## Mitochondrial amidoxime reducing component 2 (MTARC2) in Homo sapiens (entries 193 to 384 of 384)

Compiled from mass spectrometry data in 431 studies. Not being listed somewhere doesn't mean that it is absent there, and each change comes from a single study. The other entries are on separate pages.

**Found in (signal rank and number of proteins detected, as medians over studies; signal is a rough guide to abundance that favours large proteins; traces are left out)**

- liver endothelial cells	no. 4200 of 8400 (1 study)
- BT-474 cells	no. 4000 of 7700 (2 studies, 2900 to 5100)
- LS174T cells	no. 3500 of 6000 (1 study)
- PSN1 cells	no. 4300 of 8900 (1 study)
- MRC-5 cells	no. 3500 of 5900 (1 study)
- A549 cells (Homo sapiens with Influenza A virus)	no. 4300 of 8800 (2 studies, 4300 to 4400)
- T-REx-293 cells	no. 4400 of 8900 (1 study)
- OV81.2 cells	no. 4000 of 7200 (1 study)
- HEK293 Flp-In cells	no. 4300 of 8400 (1 study)
- SH-SY5Y cells	no. 4500 of 9400 (5 studies, 2500 to 5600)
- MRC-5 cells (Homo sapiens with Simian adenovirus Y25 with Severe acute respiratory syndrome coronavirus 2)	no. 3600 of 5900 (1 study)
- dermal microvascular endothelial cells	no. 3800 of 6500 (1 study)
- astrocytes (Homo sapiens with Severe acute respiratory syndrome coronavirus 2)	no. 3500 of 5600 (1 study)
- HEK293 cells	no. 4000 of 7100 (25 studies, middle half 2800 to 4400)
- Huh7 cells	no. 4100 of 7400 (7 studies, 1200 to 5200)
- HEK293T cells	no. 4200 of 7600 (8 studies, middle half 3500 to 4900)
- DLD-1 cells	no. 4700 of 9300 (2 studies, 4200 to 5100)
- HUVEC	no. 4200 of 7500 (4 studies, 2900 to 5100)
- MM.1S cells	no. 4200 of 7600 (2 studies)
- embryonic stem cells	no. 4100 of 7100 (2 studies, 3500 to 4700)
- A549 cells	no. 4400 of 7900 (9 studies, middle half 4100 to 5000)
- MDA-MB-231 cells	no. 4000 of 6700 (6 studies, 1300 to 5800)
- HT-1080 cells	no. 4600 of 8900 (1 study)
- MCF7 cells	no. 4100 of 6900 (7 studies, 2500 to 5000)
- LS180 cells	no. 5200 of 11000 (1 study)
- astrocytes	no. 3700 of 5600 (1 study)
- AsPC-1 cells	no. 4100 of 6700 (1 study)
- A549-ACE2 cells	no. 4000 of 6300 (1 study)
- germinal vesicle oocytes	no. 3900 of 6000 (1 study)
- SU.86.86 cells	no. 4500 of 7900 (1 study)
- MDA-MB-468 cells	no. 4200 of 6700 (3 studies, 3400 to 5400)
- dermal fibroblasts	no. 4400 of 7500 (2 studies, 3600 to 5200)
- colon organoids	no. 4400 of 7500 (1 study)
- VCaP cells	no. 4300 of 7100 (1 study)
- SUM159PT cells	no. 3800 of 5500 (1 study)
- BT-549 cells	no. 4300 of 7000 (1 study)
- iPSC-derived cardiac cells	no. 4300 of 6800 (1 study)
- NCI-H292 cells	no. 4000 of 6000 (1 study)
- bone marrow mesenchymal stromal cells	no. 4000 of 5800 (1 study)
- prostate cancer cells	no. 4800 of 8400 (2 studies, 4600 to 4900)
- A549-ACE2 cells (Homo sapiens with Severe acute respiratory syndrome coronavirus 2)	no. 4100 of 6300 (1 study)
- KM12SM cells	no. 4300 of 6700 (1 study)
- HCT116 cells	no. 4700 of 7800 (9 studies, middle half 3800 to 5000)
- Huh7 cells (Homo sapiens with MERS coronavirus)	no. 4400 of 6900 (1 study)
- mesangial cells	no. 4400 of 6800 (1 study)
- ARPE-19 cells	no. 4900 of 8300 (1 study)
- SK-MEL-28 cells	no. 5700 of 11000 (1 study)
- SW1990 cells	no. 4600 of 7000 (1 study)
- iPSC-derived endothelial cells	no. 4500 of 6700 (1 study)
- Merkel cell carcinoma xenograft tumor (Homo sapiens with Mus musculus)	no. 5800 of 11000 (1 study)
- iPSC-derived neural cells	no. 5100 of 8300 (1 study)
- cardiac endothelial cells	no. 5200 of 8400 (1 study)
- Calu-3 cells	no. 4900 of 7400 (1 study)
- A-498 cells	no. 5000 of 7400 (1 study)
- HMC3 cells	no. 5300 of 8200 (1 study)
- D283 Med cells	no. 5700 of 9600 (1 study)
- NCI-H1568 cells	no. 5000 of 7200 (1 study)
- fibroblasts	no. 5200 of 7600 (1 study)
- BE(2)-C cells	no. 5200 of 7400 (1 study)
- SNU-C5 cells	no. 5400 of 8000 (1 study)
- SNU-C5 cells (Homo sapiens with Escherichia coli)	no. 5900 of 9100 (1 study)

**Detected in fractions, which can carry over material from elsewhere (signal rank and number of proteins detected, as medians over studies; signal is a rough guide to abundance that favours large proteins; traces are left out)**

- kidney tubulointerstitium, cellular fraction	no. 75 of 2000 (1 study)
- glomerulus, cellular fraction	no. 120 of 2300 (1 study)
- liver, microsomes	no. 180 of 3800 (1 study)
- liver, low-speed pellet	no. 240 of 3600 (1 study)
- liver, RIPA-soluble fraction	no. 300 of 2200 (1 study)
- cerebral cortex, synaptoneurosomes	no. 520 of 5400 (1 study)
- angular gyrus, Sarkosyl-soluble fraction	no. 500 of 4000 (1 study)
- kidney tubulointerstitium, extracellular matrix-enriched fraction	no. 340 of 1500 (1 study)
- Caco-2 cells, membranes	no. 550 of 2600 (1 study)
- cerebral cortex, microvessels	no. 1000 of 6100 (1 study)
- retina, RIPA buffer extract	no. 940 of 4600 (1 study)
- HEK293 cells, mitochondria	no. 930 of 4400 (2 studies, 450 to 1400)
- HEK293 cells, exported nanoparticle-condensate complexes	no. 740 of 2500 (1 study)
- retinal pigment epithelium, mitochondria-enriched fraction	no. 1100 of 4100 (1 study)
- spinal cord, synaptoneurosomes	no. 1600 of 5500 (1 study)

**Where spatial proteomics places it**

- mitochondrion	MRC-5 cells, fibroblasts, U2OS cells, liver, HEK293 cells, A549 cells

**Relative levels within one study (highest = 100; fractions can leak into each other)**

- prostate cancer cell lines 100, endometrium cancer cell lines 99, upper aerodigestive tract cancer cell lines 96, liver cancer cell lines 95, down to haematopoietic and lymphoid cancer cell lines 25
- HCC1569 cells 100, HCC1937 cells 72, LCC2 cells 65, MCF7 cells 48, down to BT-549 cells 33
- T47D cells 100, SUM149PT cells 75, HCC38 cells 67, HCC1419 cells 60, down to CAL-51 cells 23
- MDA-MB-453 cells 100, MDA-MB-468 cells 53, HCC1937 cells 43, MDA-MB-231 cells 31, down to HCC2157 cells 9
- hepatocytes 100, Kupffer cells 8, liver sinusoidal endothelial cells 1, hepatic stellate cells 1
- NALM-16 cells 100, COG-LL-356h cells 96, COG-LL-332h cells 89, MOLT-16 cells 88, down to MN-60 cells 22
- KYSE-270 cells 100, SU.86.86 cells 46, COR-L24 cells 23
- Caco-2 cells membranes 100, PNT2 cells membranes 14
- HuH-1 cells 100, SNU-387 cells 71, Hep3B cells 65, PH5CH hepatocytes 53, down to HLF cells 2
- HuH-1 cells 100, SNU-387 cells 71, Hep3B cells 65, PH5CM-LTb1 cells 61, down to HLF cells 2
- terminal ileum 100, proximal colon 26

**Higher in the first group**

- adipogenic differentiation (14 days) vs undifferentiated [human bone marrow-derived mesenchymal stromal cells expanded in culture]: 6.3-fold (n=5)
- rosiglitazone vs solvent control [adipocytes differentiated in culture from stromal vascular fraction cells of human subcutaneous adipose tissue]: 12-fold (n=7)
- gefitinib-resistant HCC827/GR vs parental HCC827 [human HCC827 lung adenocarcinoma cells]: quantified only in GR resistant (n=3)
- AOX expression in COX6B1 knockout vs COX6B1 knockout [human HEK293 cells]: 1.6-fold (n=3)
- hypoxia (1% O2, 1 week) vs normoxia (21% O2) [human HEK293 wild-type cells]: 2.6-fold (n=3)
- chronic heat stress 39 °C for 4 days vs 37 °C, wild type [human HEK293T cells]: 1.7-fold (n=3)
- chronic heat stress 39 °C for 4 days vs 37 °C, Hsp90β knockout [human HEK293T cells]: 2.1-fold (n=3)
- MG132 (from 2 h after infection) vs no MG132, in vaccinia virus infection at 12 h [human HFFF-TERT fibroblasts]: 1.5-fold (n=3)
- replicative senescent vs proliferative [NP-40-insoluble fraction of human IMR90 lung fibroblasts]: 1.8-fold (n=4)
- replicative senescent vs proliferative, both ATP-supplemented [NP-40-insoluble fraction of human IMR90 lung fibroblasts]: 1.6-fold (n=4)
- replicative senescent vs proliferative [total lysate of human IMR90 lung fibroblasts]: 2.1-fold (n=4)
- replicative senescence vs proliferative cells [human IMR90 lung fibroblasts]: 1.5-fold (n=4)
- replicative senescence vs proliferative [human IMR90 lung fibroblasts]: 1.7-fold (n=4)
- replicative senescence vs proliferative, both treated with 8 uM Bortezomib for 4 h [human IMR90 lung fibroblasts]: 1.7-fold (n=4)
- induced hepatocytes vs iPSCs, both control [induced hepatocytes differentiated from human iPSCs in culture vs human induced pluripotent stem cells]: 2.3-fold (n=5)
- day 60 vs day 5 of maturation, wild type [human iPSC-derived cardiomyocytes]: quantified only in WT day 60 flat (n=3)
- day 17 of differentiation vs day 0 iPSCs [human Ff-I01 iPSCs differentiated into hepatocyte-like cells in 2D culture]: 4.7-fold (n=2)
- day 21 of differentiation vs day 0 iPSCs [human Ff-I01 iPSCs differentiated into hepatocyte-like cells in 2D culture]: 6.4-fold (n=3)
- apical-out suspension culture vs Matrigel culture, both in differentiation medium for 6 days [human jejunal enteroids derived from adult stem cells]: 4.7-fold (n=4)
- hepatocellular carcinoma vs intrahepatic cholangiocarcinoma on normal liver [fresh-frozen tumour tissue from patients with liver or bile duct cancers]: 3.5-fold (n=6)
- LNCaP prostate cancer cells vs benign RWPE-1 cells, both in MEM [human LNCaP prostate cancer cells vs human RWPE-1 benign prostate epithelial cells]: 5.2-fold (n=3)
- cisplatin-resistant vs cisplatin-sensitive [human MDA-MB-231 triple-negative breast cancer cells]: 1.6-fold (n=3)
- day 120 vs day 40 in hSYN1::dTomato+ neurons [hSYN1::dTomato-positive cells FACS-sorted from telencephalic organoids grown from human H9 dual reporter stem cells]: 2.8-fold (n=3)
- RMC-7977 (168 h) vs DMSO [human PANC-1 pancreatic cancer cells]: 3.9-fold (n=3)
- 5 uM brequinar (24 h) vs DMSO [human PaTu-8988T pancreatic cancer cells]: 1.5-fold (n=3)
- PC3 prostate cancer cells vs benign RWPE-1 cells, both in MEM [human PC3 prostate cancer cells vs human RWPE-1 benign prostate epithelial cells]: 2.7-fold (n=3)
- STAU1 knockdown vs control [human RD embryonal rhabdomyosarcoma cells]: 3.1-fold (n=3)
- day 18 vs day 0 of neuronal induction, 2D culture [human ReNcell neural stem cells differentiated into neurons]: 1.7-fold (n=2)
- day 3 vs day 0 of neuronal induction, 3D culture [human ReNcell neural stem cells differentiated into neurons]: 1.6-fold (n=2)
- rosiglitazone vs DMSO (8 days) [in vitro differentiated human SGBS adipocytes]: 1.5-fold (n=3)
- 10 µM TBBPS vs DMSO (8 days) [in vitro differentiated human SGBS adipocytes]: 1.8-fold (n=4)
- 10 µM TCBPS vs DMSO (8 days) [in vitro differentiated human SGBS adipocytes]: 1.7-fold (n=4)

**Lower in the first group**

- 22Rv1 prostate cancer cells vs benign RWPE-1 cells, both in MEM [human 22Rv1 prostate cancer cells vs human RWPE-1 benign prostate epithelial cells]: 1.9-fold (n=3)
- triple-negative breast tumor vs matched adjacent non-tumor tissue [surgically resected breast tissue from patients with triple-negative breast cancer]: 2.1-fold (n=9)
- hESC-macrophage engraftment vs no macrophages, day 3 [engineered cardiac microtissues from human embryonic stem cell-derived cardiomyocytes and fibroblasts]: 1.6-fold (n=7)
- colon tumour vs non-tumour mucosa [extracellular vesicles isolated from the interstitium of human colon tissue]: 1.8-fold (n=10)
- primary colorectal cancer tumour vs normal colon tissue [formalin-fixed paraffin-embedded tissue from colorectal cancer patients]: 3.5-fold (n=16)
- colorectal cancer tumor vs adjacent normal tissue [colon tissue from colorectal cancer patients]: 2.2-fold (n=45)
- colorectal cancer vs adenoma [colorectal carcinoma tissue vs colorectal adenoma tissue]: 1.7-fold (n=30)
- 90 days of differentiation vs undifferentiated stem cells [human neocortex-derived neuroepithelial stem cell cultures]: 12-fold (n=3)
- 120 days of differentiation vs undifferentiated stem cells [human neocortex-derived neuroepithelial stem cell cultures]: 1.7-fold (n=2)
- embryoid bodies vs iPSCs [embryoid bodies differentiated from human hi12 iPSCs vs human hi12 induced pluripotent stem cells]: 2.7-fold (n=3)
- embryoid body differentiation vs undifferentiated stem cells [embryoid bodies differentiated from human H9 embryonic stem cells vs human H9 embryonic stem cells]: 1.5-fold (n=3)
- neoplastic parenchyma vs histologically healthy acinar parenchyma [microdissected parenchymal regions of pancreas from pancreatic ductal adenocarcinoma patients]: 3.7-fold (n=9)
- invasive carcinoma vs FOXJ1-negative epithelium [laser-microdissected epithelial cells from human fallopian tube lesions and high-grade serous carcinoma]: 1.8-fold (n=6)
- GTPBP8 knockout vs wild type [mitochondria isolated from human HEK293 cells]: 1.9-fold (n=3)
- NDUFS2 knockout vs wild type [human HEK293T cells]: 2.2-fold (n=3)
- PNPLA3-I148M vs wild-type PNPLA3 [human Hep3B hepatoma cells with endogenous PNPLA3 (HiBiT-tagged)]: 1.6-fold (n=8)
- PNPLA3-I148M vs wild-type PNPLA3, both treated with oleic acid for 16 h [human Hep3B hepatoma cells with endogenous PNPLA3 (HiBiT-tagged)]: 1.4-fold (n=8)
- two weeks vs one week in culture, untreated [3D spheroids of primary human hepatocytes]: 2.4-fold (n=3)
- elesclomol with CuCl2 vs vehicle (DMSO) [human HT-1080 fibrosarcoma cells]: 1.4-fold (n=3)
- ulcer edge vs paired non-involved tissue [ileal biopsies from patients with Crohn's disease]: 2-fold (n=8)
- Ngn2-induced neurons (18 days) vs hiPSCs [human hiPSC-derived Ngn2-induced neurons vs human hiPSCs]: 1.9-fold (n=2)
- day 2 vs day 0 of neuronal differentiation [H9 human embryonic stem cells differentiating into induced neurons by NGN2 induction]: 1.4-fold (n=2)
- day 4 vs day 0 of neuronal differentiation [H9 human embryonic stem cells differentiating into induced neurons by NGN2 induction]: 2.4-fold (n=2)
- day 6 vs day 0 of neuronal differentiation [H9 human embryonic stem cells differentiating into induced neurons by NGN2 induction]: 2.8-fold (n=2)
- day 8 vs day 0 of neuronal differentiation [H9 human embryonic stem cells differentiating into induced neurons by NGN2 induction]: 2.9-fold (n=2); this study has 2 more such comparisons
- day 7 of neuronal induction vs undifferentiated iPSCs [human iPSC-derived cells carrying doxycycline-inducible NGN2, cultured feeder-free]: 2.4-fold (n=3)
- day 14 of neuronal induction vs undifferentiated iPSCs [human iPSC-derived cells carrying doxycycline-inducible NGN2, cultured feeder-free]: 2-fold (n=3)
- day 4 of differentiation vs day 0 iPSCs [human Ff-I01 iPSCs differentiated into hepatocyte-like cells in 2D culture]: 3.3-fold (n=2)
- day 7 of differentiation vs day 0 iPSCs [human Ff-I01 iPSCs differentiated into hepatocyte-like cells in 2D culture]: 1.4-fold (n=3)
- day 11 of differentiation vs day 0 iPSCs [human Ff-I01 iPSCs differentiated into hepatocyte-like cells in 2D culture]: 1.4-fold (n=3)
- chromophobe renal cell carcinoma tumour vs adjacent healthy kidney tissue [adjacent non-tumour kidney tissue from patients with chromophobe renal cell carcinoma]: 4.4-fold (n=10)
- polyomavirus BK nephropathy vs stable graft function control [formalin-fixed paraffin-embedded kidney transplant biopsies from patients]: 3.5-fold (n=5, technical repeats)
- hepatocellular carcinoma tumor vs adjacent non-tumor tissue [liver tissue from patients with hepatocellular carcinoma]: 3-fold (n=124)
- hepatocellular carcinoma tumor vs matched adjacent non-tumor tissue [liver tissue of hepatocellular carcinoma patients]: 2.5-fold (n=8)
- lymphocyte-rich hepatocellular carcinoma vs adjacent normal tissue [formalin-fixed paraffin-embedded liver tissue from patients with hepatocellular carcinoma]: 2-fold (n=13)
- severe alcohol-related hepatitis vs healthy liver [RIPA-soluble protein fraction of human liver tissue]: 2.2-fold (n=11)
- 10 nM R1881 vs ethanol vehicle [human LNCaP cells grown in charcoal-stripped serum medium]: 1.7-fold (n=3)
- lung tumor vs normal tumor-adjacent tissue [lung tissue of non-small cell lung cancer patients]: 2.9-fold (n=25)
- large cell carcinoma vs adenocarcinoma [early-stage non-small cell lung cancer tumours]: 1.3-fold (n=22)
- large cell neuroendocrine carcinoma vs adenocarcinoma [early-stage non-small cell lung cancer tumours]: 1.3-fold (n=10)
- pancreatoblastoma vs normal [formalin-fixed paraffin-embedded pancreas tissue from people]: 2.4-fold (n=9)
- pancreatic ductal adenocarcinoma vs normal [formalin-fixed paraffin-embedded pancreas tissue from people]: 3.8-fold (n=9)
- signet ring carcinoma cells vs non-cancerous epithelial cells [laser-microdissected cells from formalin-fixed prostate tissue of a patient with signet ring cell carcinoma]: 1.5-fold (n=3)
- 48 h after enzymatic dissociation vs undissociated monolayer [human induced pluripotent stem cell-derived retinal pigment epithelium monolayers]: 1.5-fold (n=3)

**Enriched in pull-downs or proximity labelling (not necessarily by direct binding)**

- TOM20-miniTurbo BioID vs CPT1A-miniTurbo BioID control [streptavidin pull-downs of biotinylated proteins from human HCT116 cells expressing endogenous miniTurbo fusions]: 5.5-fold (n=2)
- GTPBP8-BirA* vs mitochondrial targeting sequence-BirA* control [streptavidin pull-downs of biotinylated proteins from mitochondria of human HEK293 Flp-In T-REx cells expressing BirA* fusions]: 8.5-fold (n=3)
- GTPBP8 S124A-BirA* vs mitochondrial targeting sequence-BirA* control [streptavidin pull-downs of biotinylated proteins from mitochondria of human HEK293 Flp-In T-REx cells expressing BirA* fusions]: 7.6-fold (n=3)
- FLAG-TOM20 pull-down vs control pull-down [anti-FLAG pull-downs of mitochondria from human HEK293 Flp-In T-REx cells]: 5.8-fold (n=4)
- TOMM22-FLAG pull-down vs empty vector pull-down [anti-FLAG pull-downs from mitochondria of human HEK293T cells]: 36-fold (n=4)
- TOMM22-FLAG pull-down vs empty vector pull-down, both after tBu-PhoX crosslinking [anti-FLAG pull-downs from mitochondria of human HEK293T cells]: 44-fold (n=5)
- AFG3L2-His pull-down vs cells without His-tagged bait [anti-His pull-downs from human HEK293T Flp-In T-REx cells after DSP cross-linking and digitonin lysis]: 3.1-fold (n=4)
- AFG3L2 E408Q-His pull-down vs cells without His-tagged bait [anti-His pull-downs from human HEK293T Flp-In T-REx cells after DSP cross-linking and digitonin lysis]: 2.6-fold (n=4)
- mEGFP-SEC22B pull-down vs mEGFP alone pull-down [GFP-Trap pull-downs from lentivirally transduced human HUVECs]: 23-fold (n=3)
- NS2B BioID vs negative control [BioID proximity-labelled proteins from human T-REx HEK293 cells]: 8.2-fold (n=4)
- PreM/M BioID vs negative control [BioID proximity-labelled proteins from human T-REx HEK293 cells]: 10-fold (n=3)
- APEX2-ULK1-K46I vs APEX2 alone, both tethered to mitochondria [APEX2 proximity-labelling streptavidin pull-downs from human U2OS Flp-In T-REx cells expressing mitochondria-anchored FRB-FIS1]: 3.4-fold (n=3)

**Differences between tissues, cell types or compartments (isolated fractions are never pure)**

- late vs early endosomes, infected without amphotericin B [Homo sapiens A549 cells]: 2.1-fold lower (n=3)
- primary adipocytes vs stromal vascular fraction [Homo sapiens]: 1.7-fold higher (n=7)
- density fraction 7 (mitochondria-enriched EVs) vs fraction 4 (endo-lysosomal-enriched EVs) [extracellular vesicles isolated by density gradient from postmortem brain tissue of individuals with Alzheimer's disease]: 3.7-fold higher (n=8)
- density fraction 8 vs fraction 1 [extracellular vesicles isolated by density gradient from postmortem brain tissue of individuals with Alzheimer's disease]: 7.6-fold higher (n=5)
- membrane/organelle fraction vs cytosol, resting cells [Homo sapiens CD4+ T cells]: 2.2-fold lower (n=3)
- isolated cerebral vessels vs bulk cortical tissue [cortical brain tissue of healthy adult humans]: 3.3-fold higher (n=4)
- epithelium overlying fibroblastic foci vs IPF alveoli [laser-capture microdissected formalin-fixed lung tissue from humans]: 2-fold lower (n=11)
- nuclear vs cytoplasmic fraction, mock-infected [Homo sapiens foreskin fibroblasts]: 3.4-fold higher (n=3)
- hepatic stellate cells vs hepatocytes [Homo sapiens]: 410-fold lower (n=3)
- HLE cells vs PH5CH hepatocytes [Homo sapiens]: 12-fold lower (n=3)
- liver sinusoidal endothelial cells vs hepatocytes [Homo sapiens]: 500-fold lower (n=3)
- hSYN1::dTomato+ neurons vs SOX2::EGFP+ progenitors at day 90 [Homo sapiens]: 1.9-fold lower (n=3)
- hSYN1::dTomato+ neurons vs SOX2::EGFP+ progenitors at day 120 [Homo sapiens]: 1.8-fold lower (n=3)
- ductal organoids vs exocrine tissue [Homo sapiens]: 2.8-fold lower (n=2)
- islets vs exocrine tissue, non-pregnant [Homo sapiens]: 2.6-fold lower (n=6)
- visceral vs subcutaneous adipose tissue [Homo sapiens]: 1.7-fold higher (n=32)